Title: Pck1 (Phosphoenolpyruvate carboxykinase, cytosolic [GTP]), Mus musculus [Q9Z2V4]

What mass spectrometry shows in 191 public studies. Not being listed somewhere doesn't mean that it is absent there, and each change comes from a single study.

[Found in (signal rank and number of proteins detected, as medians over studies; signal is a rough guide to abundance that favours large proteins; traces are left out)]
adipose tissue  rank 120 of 6500 (1 study)
gonadal adipose tissue  rank 180 of 6400 (1 study)
kidney tubules  rank 190 of 6100 (2 studies, 97 to 290)
kidney  rank 190 of 4800 (28 studies, middle half 98 to 300)
brown adipose tissue  rank 220 of 3800 (12 studies, middle half 170 to 250)
liver  rank 290 of 4500 (96 studies, middle half 180 to 460)
kidney cortex  rank 200 of 1700 (2 studies, 27 to 360)
kidney (Mus musculus with Mouse kidney parvovirus)  rank 230 of 2100 (1 study)
subcutaneous white adipose tissue  rank 410 of 6100 (3 studies, 210 to 830)
subcutaneous adipose tissue  rank 420 of 6200 (2 studies, 340 to 490)
quadriceps muscle  rank 420 of 3100 (1 study)
visceral adipose tissue  rank 610 of 6300 (2 studies, 370 to 860)
glomerulus  rank 580 of 4200 (5 studies, 450 to 3100)
epididymal white adipose tissue  rank 680 of 4800 (5 studies, 170 to 780)
urine  rank 380 of 1300 (2 studies, 340 to 420)
jejunum  rank 780 of 5400 (3 studies, 180 to 3800)
hepatocytes  rank 990 of 5300 (4 studies, 230 to 2700)
gonadal white adipose tissue  rank 470 of 1000 (1 study)
primary hepatocytes  rank 1100 of 4900 (2 studies, 830 to 1400)
large intestine  rank 1500 of 7300 (1 study)
small intestine  rank 1400 of 6000 (2 studies, 1200 to 1700)
kidney glomerulus  rank 2000 of 8800 (1 study)
intestine  rank 1600 of 6000 (4 studies, 880 to 3000)
colon  rank 1600 of 4800 (7 studies, 1200 to 4700)
spleen  rank 2300 of 8600 (3 studies, 820 to 4200)
back skin  rank 1500 of 3600 (1 study)
proximal colon  rank 2000 of 5900 (1 study)
distal colon  rank 2000 of 6000 (1 study)
blood plasma  rank 1400 of 2400 (1 study)
3T3-L1 adipocytes  rank 1400 of 2200 (1 study)
abscess interface (Mus musculus with Staphylococcus aureus)  rank 1400 of 2200 (1 study)
thoracic aorta  rank 2800 of 7900 (1 study)
kidney abscess (Mus musculus with Staphylococcus aureus)  rank 1400 of 2100 (1 study)
colon (Mus musculus with Citrobacter rodentium)  rank 2200 of 4700 (1 study)
aorta  rank 2100 of 4200 (2 studies, 1500 to 2700)
skeletal muscle  rank 2000 of 3800 (3 studies, 1400 to 3100)
glomeruli  rank 3300 of 9700 (1 study)
cecum  rank 2200 of 4200 (1 study)
gonadal white adipocytes  rank 3000 of 7600 (1 study)
intestinal crypts  rank 2200 of 4100 (1 study)
submandibular gland  rank 2300 of 3900 (1 study)
tendon  rank 2400 of 3600 (1 study)
colon epithelial cells  rank 3800 of 6800 (3 studies, 2000 to 3900)
intestinal epithelial cells  rank 4100 of 7300 (1 study)
neuroblastoma tumor  rank 4500 of 8200 (2 studies, 3200 to 5900)
lung  rank 4800 of 9100 (2 studies, 2800 to 6800)
mammary xenograft tumor (Homo sapiens with Mus musculus)  rank 4800 of 8100 (1 study)
stomach  rank 5000 of 7700 (1 study)

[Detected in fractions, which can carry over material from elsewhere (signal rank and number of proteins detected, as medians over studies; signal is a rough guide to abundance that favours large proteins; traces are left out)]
liver, post-nuclear supernatant  rank 120 of 3800 (1 study)
kidney, nuclear extract  rank 190 of 7200 (1 study)
liver, cytoplasm  rank 220 of 6600 (1 study)
kidney, extracted fraction  rank 220 of 2300 (1 study)
liver, extracellular vesicles  rank 190 of 1400 (1 study)
liver, membranes  rank 400 of 3500 (1 study)
liver, nuclear extract  rank 680 of 6500 (1 study)
brown adipose tissue, mitochondria  rank 690 of 4300 (1 study)
liver, extracellular matrix  rank 630 of 2800 (1 study)
lung, nuclear extract  rank 1500 of 7400 (1 study)

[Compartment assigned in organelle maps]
cytoplasm  liver

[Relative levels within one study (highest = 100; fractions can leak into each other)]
liver 100, kidney 82, brain 11
kidney 100
kidney 100, liver 31, brain 9
gonadal adipose tissue 100, subcutaneous white adipose tissue 80, kidney 35, liver 19, down to bone marrow 2

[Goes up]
angiotensin II infusion vs saline, in aorta segments of adult male Ldlr-/- mice: 3.5× (n=48)
differentiated enterocyte-like state (Wnt inhibition with IWP-2) vs crypt-like state (Wnt stimulation with CHIR99021), in mini-gut organoids grown from mouse Lgr5+ intestinal stem cells in Matrigel: quantified only in differentiated (n=3)
differentiated (Wnt inhibition, IWP-2) vs crypt-like (Wnt stimulation, CHIR99021), in mini-gut organoids grown in Matrigel from mouse Lgr5+ intestinal stem cells: quantified only in Differentiated (n=3)
4 weeks vs 1 week of age, in kidney of C57BL/6J mice: 2.7× (n=10)
high-fat diet vs standard diet, in wild-type mice, in kidney of adult mice: 2.3× (n=4)
potassium-deficient diet vs normal diet, in kidney of wild-type mice: 2.3× (n=3)
sepsis-associated acute kidney injury vs sepsis without kidney injury, both 24 h after LPS, in kidney of adult male C57BL/6 mice: 1.7× (n=6)
NRF1 knockout vs control, in liver of adult C57BL/6 mice: 2× (n=12)
high-fat diet alternating with ketogenic diet vs high-fat diet alone, in liver of adult male C57BL/6J mice: 2× (n=2)
Suox knockout vs wild type, in liver of mice: 2.6× (n=5)
cold (5 °C) vs thermoneutral (30 °C), 3 weeks, in liver of male C57BL/6J mice: 2.6× (n=8)
p62 T352A knock-in vs p62 wild type, both with hepatocyte Atg7 knockout, in cytoplasmic fraction of livers from 3-month-old C57BL/6 mice: 3.8×
long-acting glucagon analogue vs vehicle, chow diet, in liver of mice: 2.2× (n=4)
Neisseria OMVs (50 µg/mL, 24 h) vs PBS, in mouse macrophages in culture: 1.7× (n=3)
4 weeks vs 1 week of age, in spleen of C57BL/6J mice: 3.2× (n=10)
cold (5 °C) vs thermoneutral (30 °C), 3 weeks, in subcutaneous white adipose tissue of male C57BL/6J mice: 2.1× (n=5)
5% protein vs 20% protein diet, both high-carbohydrate, wild type, in white adipose tissue of mice: 1.8× (n=4)

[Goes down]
Lactobacillus reuteri lysate vs untreated, day 8 of differentiation, in 3T3-L1 adipocytes differentiated in culture: 3.2× (n=4)
wild-type C. rodentium-attached cells (6 dpi) vs uninfected, in EpCAM+ colonic epithelial cells sorted from distal colon of C57BL/6 mice: 8.4× (n=3)
CRM12 C. rodentium-attached cells (6 dpi) vs uninfected, in EpCAM+ colonic epithelial cells sorted from distal colon of C57BL/6 mice: 4.9× (n=3)
treated vs untreated, in distal colon of mice: 2.8× (n=8)
8 weeks high-fat diet vs 8 weeks regular chow, in epididymal visceral white adipose tissue of mice: 3.9× (n=5)
4 weeks high-fat diet then 4 weeks chow vs 8 weeks regular chow, in epididymal visceral white adipose tissue of mice: 28× (n=5)
heterozygous Chchd10 mutant knock-in vs wild type, in heart tissue of mice: 1.7× (n=4)
wild-type Citrobacter rodentium infection vs uninfected, in intestinal epithelial cells isolated from the colon of mice: 3.6× (n=2)
unilateral ureteral obstruction vs sham operation, in kidney of adult mice: 73× (n=5)
young plasma sEV injection vs PBS injection, in kidney of 21-month-old male C57BL/6J mice: 1.3× (n=4)
Pkd1nl/nl vs wild type, in extracted fraction of kidneys from mice: 7.4× (n=4)
liver-specific Uox knockout vs control, in kidney of mice with hepatocyte-specific Uox deletion and control mice: 1.7× (n=6)
hepatocyte-specific HyD-LIR-Venus expression (Alb-Cre) vs HyD-LIR flox/flox control without Cre, in livers of 5-week-old HyD-LIR flox/flox mice: 2.3×
HPRT1 DsiRNA lipid nanoparticles vs no lipid nanoparticles, LDLR knockout, in liver of mice: 1.6× (n=3)
IMT vs vehicle, both on a chow diet, in liver tissue of adult male C57BL/6N mice on a chow diet: 1.6× (n=3)
high-fat diet vs chow diet, both vehicle-treated, in liver tissue of adult male C57BL/6N mice on a high-fat diet vs liver tissue of adult male C57BL/6N mice on a chow diet: 1.8× (n=3)
high-fat diet vs normal chow diet, in liver of adult male C57BL/6J mice: 2.1× (n=2)
hepatocyte GR knockout vs GFP control, unfed at zeitgeber time 12, in liver of adult Nr3c1 fl/fl mice: 1.7× (n=6)
advanced NASH (fibrotic) vs normal, in liver of mice: 3.5× (n=8)
high-fat diet vs regular chow diet, 6 months, in liver of Ldlr-deficient mice: 1.6× (n=6)
hepatocyte-specific Atg7 knockout vs control, in cytoplasmic fraction of livers from 3-month-old C57BL/6 mice: 3.6×
30 °C vs 22 °C housing, both on fast food-mimicking diet for 24 weeks, in liver of adult male mice: 1.9× (n=5)
treated vs untreated, in proximal colon of mice: 2.1× (n=8)
high-fat diet vs control diet, in visceral white adipose tissue of adult male C57BL/6 mice: 3× (n=6)

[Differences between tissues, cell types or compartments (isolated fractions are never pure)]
abscess interface vs cortex, 10 days post infection, in Mus musculus: quantified only in Cortex 10 dpi (n=2)
kidney vs brain, in Mus musculus: 7.6× higher (n=2)
kidney vs brain, in Mus musculus: 11× higher (n=2)
kidney vs liver, ZT4, in Mus musculus nuclear extract: 4× higher (n=3)
kidney vs liver, ZT10, in Mus musculus nuclear extract: 2.5× higher (n=3)
abscess vs cortex, 4 days post infection, in Mus musculus: 8× lower (n=3)
abscess vs cortex, 10 days post infection, in Mus musculus: quantified only in Cortex 10 dpi (n=2)
lobule layer 8 vs lobule layer 1, in hepatocytes sorted by CD73 and E-cadherin from mouse liver: 7.6× higher (n=5)
liver vs brain, in Mus musculus: 9.4× higher (n=2)
liver vs brain, in Mus musculus: 3.3× higher (n=2)
lung vs kidney, in Mus musculus: quantified only in kidney (n=3)
lung vs liver, ZT7, in Mus musculus nuclear extract: 3× lower (n=3)
lung vs liver, ZT10, in Mus musculus nuclear extract: 8.4× lower (n=3)

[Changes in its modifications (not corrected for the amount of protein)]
S19 phosphorylation (Q9Z2V4): chronic insulin vs untreated, both insulin-stimulated, in mouse 3T3-L1 adipocytes differentiated in culture: 2× lower (n=4)
S19 phosphorylation (Q9Z2V4): dexamethasone vs untreated, both insulin-stimulated, in mouse 3T3-L1 adipocytes differentiated in culture: 6.7× lower (n=4)
S19 phosphorylation (Q9Z2V4): TNF vs untreated, both insulin-stimulated, in mouse 3T3-L1 adipocytes differentiated in culture: 5.4× lower (n=4)
S19 phosphorylation (Q9Z2V4): dexamethasone vs untreated, both unstimulated, in mouse 3T3-L1 adipocytes differentiated in culture: 8.2× lower (n=4)
S19 phosphorylation (Q9Z2V4): TNF vs untreated, both unstimulated, in mouse 3T3-L1 adipocytes differentiated in culture: 5.3× lower (n=4)